**Prosbeta5, Proteasome subunit beta, Drosophila melanogaster [Q7K148]**

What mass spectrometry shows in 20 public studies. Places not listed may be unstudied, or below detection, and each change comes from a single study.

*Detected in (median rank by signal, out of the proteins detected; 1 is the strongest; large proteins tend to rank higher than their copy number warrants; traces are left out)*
  prepupa; #380 of 6900 (1 study)
  S2 cells (Drosophila melanogaster with Cricket paralysis virus); #240 of 1400 (1 study)
  testis; #520 of 5700 (1 study)
  S2 cells; #260 of 1400 (1 study)
  larva; #650 of 5100 (2 studies, 400 to 900)
  embryo; #450 of 1600 (1 study)
  trachea; #310 of 700 (1 study)
  whole body; #730 of 3100 (3 studies, 480 to 1700)
  head; #990 of 5300 (3 studies, 980 to 1200)
  S2R+ cells; #1200 of 4200 (1 study)
  male accessory gland; #770 of 1500 (1 study)
  midgut; #850 of 1400 (3 studies, 840 to 960)
  flight muscle; #1400 of 2200 (1 study)

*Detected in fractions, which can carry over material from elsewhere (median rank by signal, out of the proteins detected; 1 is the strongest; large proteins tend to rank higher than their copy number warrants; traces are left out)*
  L2-4 cells, cytoplasm; #310 of 3300 (1 study)
  L2-4 cells, membranes; #520 of 3900 (1 study)
  L2-4 cells, soluble nuclear extract; #530 of 3800 (1 study)
  brain, mitochondria; #440 of 2000 (1 study)
  L2-4 cells, chromatin; #600 of 3400 (1 study)

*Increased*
  salm knockdown vs wild type [indirect flight muscles of adult Drosophila melanogaster]: 1.8× (n=2)

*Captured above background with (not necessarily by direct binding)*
  cytosolic V5-TurboID vs lacZ without TurboID [NeutrAvidin pull-downs of biotinylated proteins from fat body of non-ablated Drosophila melanogaster larvae, sampled at the 0 h time point]: quantified only in cytosolic V5-TurboID (n=3)

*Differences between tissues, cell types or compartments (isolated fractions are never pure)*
  jump muscle vs flight muscle [Drosophila melanogaster]: 1.3× higher (n=2)